**Mus musculus Paxbp1 (PAX3- and PAX7-binding protein 1) [P58501]**

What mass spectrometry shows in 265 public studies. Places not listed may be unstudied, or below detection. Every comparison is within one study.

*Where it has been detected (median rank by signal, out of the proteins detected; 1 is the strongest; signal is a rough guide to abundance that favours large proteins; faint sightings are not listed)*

• late 2-cell embryo	no. 570 of 5200 (2 studies, 180 to 960)
• MII oocytes	no. 600 of 5200 (2 studies, 560 to 640)
• late 1-cell embryo	no. 750 of 5200 (2 studies, 690 to 810)
• primary myoblasts	no. 830 of 6000 (1 study)
• cardiac outflow tract	no. 910 of 6200 (1 study)
• MIN6 cells	no. 1200 of 8300 (1 study)
• orthotopic ovarian tumor	no. 510 of 930 (1 study)
• Th2 cells	no. 1500 of 7200 (2 studies, 1100 to 1900)
• Th17 cells	no. 1400 of 6000 (1 study)
• colon epithelium (Mus musculus with Citrobacter rodentium)	no. 1500 of 6300 (1 study)
• B cells	no. 1800 of 6800 (2 studies, 1100 to 2400)
• cytotoxic T cells	no. 1800 of 6600 (5 studies, 1500 to 3500)
• lymph node T cells	no. 1900 of 7000 (1 study)
• γδT17 cells	no. 1800 of 6100 (1 study)
• activated B cells	no. 2100 of 7800 (2 studies, 2000 to 2100)
• embryo head	no. 2000 of 7400 (1 study)
• NSC-34 cells	no. 1900 of 6300 (1 study)
• embryo	no. 1800 of 5400 (2 studies, 750 to 2800)
• naive CD8+ T cells	no. 1700 of 4700 (2 studies, 1700 to 1800)
• spleen B cells	no. 2000 of 5900 (2 studies)
• Neuro-2a cells	no. 2200 of 6900 (3 studies, 1800 to 3300)
• kidney tubules	no. 2200 of 6600 (1 study)
• colon epithelial cells	no. 2400 of 7300 (2 studies, 2400 to 2500)
• CD4+ T cells	no. 2400 of 7100 (7 studies, 1200 to 3300)
• gastruloids	no. 2100 of 5000 (1 study)
• blood myeloid cells	no. 2300 of 6000 (1 study)
• bone marrow-derived macrophages	no. 2500 of 7000 (4 studies, 920 to 3500)
• testis	no. 2800 of 8400 (3 studies, 2000 to 5800)
• activated splenocytes	no. 2200 of 5000 (1 study)
• microglia	no. 2600 of 7000 (5 studies, 1800 to 3400)
• neural stem cells	no. 2400 of 6200 (2 studies, 2200 to 2700)
• hepatocytes	no. 2600 of 7100 (2 studies, 2100 to 3200)
• MutuDC cells	no. 2600 of 6400 (1 study)
• pancreatic cancer cells	no. 2700 of 7100 (1 study)
• bone marrow neutrophils	no. 2100 of 4100 (2 studies, 1800 to 2300)
• blood progenitor cells	no. 3000 of 8300 (1 study)
• cortical neurons (Mus musculus with West Nile virus)	no. 2300 of 4800 (1 study)
• CD8+ T cells	no. 2700 of 6800 (10 studies, middle half 2500 to 3300)
• N9 microglia	no. 2600 of 6300 (1 study)
• activated CD4+ T cells	no. 2300 of 4600 (2 studies, 2100 to 2500)
• preMegE bone marrow progenitors	no. 2200 of 4200 (1 study)
• forebrain	no. 2900 of 7600 (1 study)
• T cells	no. 2600 of 6100 (3 studies, 1900 to 3900)
• NIH-3T3 cells	no. 2700 of 6200 (4 studies, 1800 to 4400)
• KPK cells	no. 2100 of 3700 (1 study)
• ML-1 cells	no. 2900 of 7000 (1 study)
• primary neurons	no. 3300 of 9200 (1 study)
• natural killer cells	no. 2400 of 4600 (1 study)
• quadriceps muscle	no. 1900 of 3100 (1 study)
• glomerulus	no. 3000 of 7200 (2 studies, 1100 to 4900)
• MPC3 cells	no. 1800 of 2500 (1 study)
• spermatogonia	no. 3000 of 7300 (1 study)
• C2C12 cells	no. 2700 of 6100 (2 studies, 1100 to 4400)
• inhibitory forebrain neurons	no. 2200 of 3800 (1 study)
• KP-1 cells	no. 2200 of 3600 (1 study)
• Hoxb8 progenitor cells	no. 2500 of 4800 (1 study)
• spinal cord macrophages	no. 3300 of 8400 (1 study)
• spermatocytes	no. 3000 of 7000 (1 study)
• preCFU-E bone marrow progenitors	no. 2400 of 4400 (1 study)
• bone marrow inflammatory monocytes	no. 3000 of 6700 (1 study)
• naive CD4+ T cells	no. 2400 of 4200 (2 studies, 2100 to 2600)
• fibroblasts	no. 2900 of 6400 (2 studies, 2200 to 3600)
• brown adipose tissue	no. 2700 of 5300 (1 study)
• bone marrow pro/pre-B cells	no. 2400 of 4200 (1 study)
• spleen T cells	no. 2100 of 3300 (1 study)
• mini-oocytes	no. 2900 of 6000 (1 study)
• embryonic stem cells	no. 2600 of 5100 (20 studies, middle half 2300 to 3100)
• lung tumor	no. 2500 of 4400 (1 study)
• IMG microglial cells	no. 3300 of 7700 (2 studies, 3200 to 3300)
• colon	no. 3500 of 8700 (2 studies, 2700 to 4300)
• iKras PDAC cells	no. 2700 of 5100 (1 study)
• Hoxb8-derived macrophages	no. 2700 of 5100 (2 studies, 2200 to 3200)
• pluripotent stem cells	no. 3200 of 7000 (1 study)
• lung neutrophils	no. 2400 of 4000 (2 studies, 2300 to 2500)
• Hoxb8-derived neutrophils	no. 2400 of 3900 (1 study)
• mast cells	no. 3100 of 6600 (1 study)
• podocytes	no. 3300 of 7400 (1 study)
• neocortex	no. 2700 of 5100 (1 study)
• somites	no. 3300 of 7500 (1 study)
• immortalized macrophages	no. 2700 of 4900 (1 study)
• AML cells	no. 2900 of 5600 (1 study)
• immortalized bone marrow-derived macrophages	no. 2800 of 5100 (3 studies, 2000 to 3100)
• liver sinusoidal endothelial cells	no. 3200 of 6500 (1 study)
• head	no. 3000 of 5800 (1 study)
• cortical neurons	no. 3000 of 5800 (6 studies, 2700 to 3700)
• hepatoma cells	no. 3700 of 8600 (1 study)
• BMA3.1A7 cells	no. 3000 of 5500 (1 study)
• B16-F10 cells	no. 3400 of 7400 (1 study)
• retina	no. 3100 of 6100 (5 studies, 1900 to 4100)
• blood basophils	no. 2500 of 3700 (1 study)
• anterior presomitic mesoderm	no. 3500 of 7500 (1 study)
• BV-2 cells	no. 3200 of 6200 (3 studies, 2700 to 4300)
• J774A.1 cells	no. 3200 of 5900 (1 study)
• intestine	no. 3300 of 6200 (2 studies, 2000 to 4600)
• brain endothelial cells	no. 3100 of 5500 (1 study)
• bone marrow monocytes	no. 2700 of 4100 (1 study)
• spleen	no. 3800 of 8100 (7 studies, 2800 to 4400)
• embryonic fibroblasts	no. 3400 of 6600 (12 studies, middle half 2700 to 3700)
• T-cell blasts	no. 2700 of 4100 (1 study)
• round spermatids	no. 3300 of 6100 (2 studies, 3200 to 3400)
• splenic red pulp macrophages	no. 3500 of 6400 (1 study)
• thalamus	no. 4100 of 8800 (1 study)
• CLU177 cells	no. 2800 of 4100 (1 study)
• hippocampus	no. 3400 of 6000 (5 studies, 2000 to 4300)
• pancreatic islets	no. 4000 of 8500 (2 studies, 3800 to 4300)
• LM3 cells	no. 3400 of 5800 (1 study)
• forebrain excitatory neurons	no. 3000 of 4700 (1 study)
• liver	no. 3700 of 6800 (20 studies, middle half 3100 to 4200)
• glomeruli	no. 4400 of 9700 (1 study)
• femur	no. 3500 of 6200 (1 study)
• intestinal epithelial cells	no. 3800 of 7300 (1 study)
• cerebral cortex	no. 3200 of 5000 (3 studies, 1800 to 5700)
• cortical GFP-negative cells	no. 3100 of 4700 (1 study)
• posterior presomitic mesoderm	no. 3900 of 7400 (1 study)
• mIMCD-3 cells	no. 3200 of 5100 (2 studies, 3000 to 3500)
• kidney	no. 3900 of 7400 (6 studies, 1600 to 5500)
• thymus	no. 4100 of 7900 (2 studies, 3700 to 4500)
• lung fibroblasts	no. 3900 of 7100 (1 study)
• Hepa 1-6 cells	no. 4100 of 7800 (1 study)
• marginal zone B cells	no. 3300 of 4900 (1 study)
• striatum	no. 4400 of 8800 (1 study)
• splenic marginal zone B cells	no. 3300 of 4900 (1 study)
• muscle stem cells	no. 3900 of 6900 (1 study)
• cortical astrocytes	no. 3800 of 6500 (1 study)
• peritoneal macrophages	no. 4000 of 6800 (1 study)
• hematopoietic progenitor cells	no. 3900 of 6600 (1 study)
• preosteoclasts	no. 3600 of 5600 (1 study)
• Ba/F3 cells	no. 3400 of 4900 (1 study)
• cerebellum	no. 4000 of 6700 (4 studies, 3100 to 4500)
• MEF cells	no. 3500 of 5100 (1 study)
• lung	no. 4400 of 7900 (7 studies, 2600 to 6000)
• LLC cells	no. 3600 of 5500 (1 study)
• RAW264.7 cells	no. 3900 of 6200 (1 study)
• bEnd.3 cells	no. 3800 of 5600 (1 study)
• pelvis	no. 4000 of 6100 (1 study)
• astrocytes	no. 4300 of 6800 (2 studies, 4300 to 4400)
• MH22a cells	no. 4200 of 6300 (1 study)
• brain	no. 4500 of 6900 (7 studies, 3200 to 4700)
• forearm bone	no. 4300 of 6400 (1 study)
• hippocampal neurons	no. 5100 of 8000 (1 study)
• spinal cord	no. 4700 of 6900 (1 study)
• cultured microglia	no. 4900 of 7000 (1 study)

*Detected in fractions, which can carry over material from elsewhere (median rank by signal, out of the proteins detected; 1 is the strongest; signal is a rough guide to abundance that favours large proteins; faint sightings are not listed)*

• liver, pericentric heterochromatin	no. 210 of 2100 (1 study)
• forebrain excitatory neurons, nucleus	no. 300 of 2100 (1 study)
• brain, pericentric heterochromatin	no. 510 of 2800 (1 study)
• liver, nucleus	no. 500 of 2800 (1 study)
• mesothelial cells, cytosol	no. 530 of 2600 (1 study)
• pluripotent stem cells, chromatin	no. 830 of 5600 (1 study)
• brain, nucleus	no. 700 of 3100 (1 study)
• retina photoreceptor segments, photoreceptor segments	no. 710 of 3000 (1 study)
• embryonic stem cells, nuclear extract	no. 820 of 3800 (1 study)
• embryonic stem cells, chromatin	no. 900 of 3500 (3 studies, 620 to 1100)
• retina, membranes	no. 1000 of 4200 (1 study)
• retina outer nuclear layer, outer nuclear layer	no. 930 of 3200 (1 study)
• embryonic stem cells, nucleus	no. 1700 of 6700 (1 study)
• C2C12 cells, nucleus	no. 1600 of 5800 (1 study)

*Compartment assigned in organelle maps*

• nucleus	liver

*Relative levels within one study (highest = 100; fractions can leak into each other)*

• liver pericentric heterochromatin 100, liver nucleus 28, brain pericentric heterochromatin 23, brain nucleus 15
• microglia 100, BV-2 cells 29, cultured microglia 14
• fractions of neural stem cells: nucleus 100, whole 32, cytosol 23

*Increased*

• mouse embryonic fibroblasts and early iPSC colonies during reprogramming with Yamanaka factors | CYLD-deficient vs wild-type, day 4 of reprogramming | 1.6× (n=3)
• mouse macrophages in culture | Neisseria OMVs (50 µg/mL, 24 h) vs PBS | 2.8× (n=3)
• mouse embryonic fibroblast (MEF) cells | osmotic stress (sucrose 450 mosm/L, 24 h) vs control medium, both mock transfected | 1.8× (n=5)
• oocyte-like cells (mini-oocytes) induced in culture from mouse embryonic stem cells vs fully grown oocytes collected from ovaries of mice | 4F mini-oocytes (day 21) vs in vivo fully grown oocytes | 3× (n=3)
• oocyte-like cells (mini-oocytes) induced in culture from mouse embryonic stem cells vs fully grown oocytes collected from ovaries of mice | 8F mini-oocytes (day 21) vs in vivo fully grown oocytes | 2.2× (n=3)
• primary hepatocytes isolated from liver of adult male C57BL/6NTac mice and 2D-cultured vs liver of adult male C57BL/6NTac mice | 24 h 2D culture of primary hepatocytes vs whole liver | 2.8× (n=8)

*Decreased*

• B cells purified from lymph nodes of adult C57BL/6 mice | anti-CD40 + IL-4 (40 h) vs naive | 1.6× (n=3)
• B cells purified from lymph nodes of adult C57BL/6 mice | anti-IgM + anti-CD40 (40 h) vs naive | 1.7× (n=3)
• B cells purified from lymph nodes of adult C57BL/6 mice | anti-IgM + anti-CD40 + IL-4 (40 h) vs naive | 1.6× (n=3)
• B cells purified from lymph nodes of adult C57BL/6 mice | anti-IgM + IL-4 (40 h) vs naive | 1.6× (n=3)
• immortalized bone-marrow-derived macrophages from mice | Pam3CSK4 (100 ng/mL, 6 h) vs untreated | 3.3× (n=3)
• immortalized bone-marrow-derived macrophages from mice | extracellular Kdo2-lipid A (1 ng/mL, 24 h) vs untreated | 3.3× (n=3)
• immortalized bone-marrow-derived macrophages from mice | transfected Kdo2-lipid A (1 ng/mL, 24 h) vs untreated | 3.8× (n=3)
• immortalized bone-marrow-derived macrophages from mice | Pam3CSK4 priming then transfected lipid IVa vs untreated | 4× (n=3)
• liver of mice | liver-specific Lonp1 knockout vs wild type | 1.5× (n=3)
• distant normal liver tissue of mice with hepatocellular carcinoma | HCC recurrence vs no recurrence | 2.2× (n=7)
• cultured primary mouse mast cells | IgE and IL-4 vs untreated | 1.5× (n=4)
• cultured primary mouse mast cells | IgE, IL-4 and IL-33 vs untreated | 1.6× (n=4)
• mouse prostate cancer MPC3 cells | RNF185 shRNA knockdown vs empty pLKO vector control | quantified only in pLKO control (n=3)
• NIH 3T3 mouse fibroblasts embedded in 3D collagen type I matrices | stiff vs soft collagen matrix, both in normoxia | 1.8× (n=3)
• primary myoblasts isolated from mouse gastrocnemius muscle and expanded in culture | ERK inhibitor (24 h) vs DMSO | 3× (n=3)
• sciatic nerve of C57BL/6J mice | 14-week-old vs 4-week-old females | quantified only in female 4 wk (n=3)

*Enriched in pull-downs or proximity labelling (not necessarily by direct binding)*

• ChIP pull-downs of crosslinked chromatin from mouse liver | TRF2 ChIP vs IgG ChIP | 38× (n=4)

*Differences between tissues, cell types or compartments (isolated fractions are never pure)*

• Mus musculus nuclear extract | kidney vs liver, ZT4 | 1.9× lower (n=3)
• Mus musculus nuclear extract | kidney vs liver, ZT7 | 1.7× lower (n=3)
• Mus musculus | liver vs brain | 1.4× higher (n=2)
• Mus musculus nuclear extract | lung vs liver, ZT7 | 2.9× lower (n=3)
• mouse neural stem cells | nucleus vs whole cell input | 3.2× higher (n=4)
• mouse neural stem cells | nucleus vs cytosol | 4.3× higher (n=4)

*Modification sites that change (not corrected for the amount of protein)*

• S16 phosphorylation (P58501): mouse Ba/F3 pro-B cells expressing JAK2 | JAK2 V617F vs wild-type JAK2, both untreated | 1.7× higher (n=4)
• S264 phosphorylation (P58501): hearts of 15-week-old male FVB mice | ErbB2 knock-in with ERRα knockout vs wild type | 2.4× higher (n=5)
• S297 phosphorylation (P58501): mouse NIH3T3 cell clones stably expressing human Erk1 | day 3 vs day 1 after plating, Erk1 R84H | 2.5× higher (n=3)
• S297 phosphorylation (P58501): mouse NIH3T3 cell clones stably expressing human Erk1 | day 3 vs day 1 after plating, Erk1 R84S | 2.3× higher (n=3)
• S559 and/or S560 phosphorylation (P58501): mouse NIH3T3 cell clones stably expressing human Erk1 | day 3 vs day 1 after plating, Erk1 R84H | 4× higher (n=3)
• S560 phosphorylation (P58501): hearts of 15-week-old male FVB mice | ErbB2 knock-in with ERRα knockout vs wild type | quantified only in Wild type (n=5)
• S566 phosphorylation (P58501): mouse 3T3-L1 adipocytes differentiated in culture | chronic insulin vs untreated, both insulin-stimulated | 1.9× lower (n=4)
• S566 phosphorylation (P58501): mouse 3T3-L1 adipocytes differentiated in culture | dexamethasone vs untreated, both insulin-stimulated | 2.4× lower (n=4)
• T565 phosphorylation (P58501): mouse 3T3-L1 adipocytes differentiated in culture | dexamethasone vs untreated, both insulin-stimulated | 2.3× lower (n=4)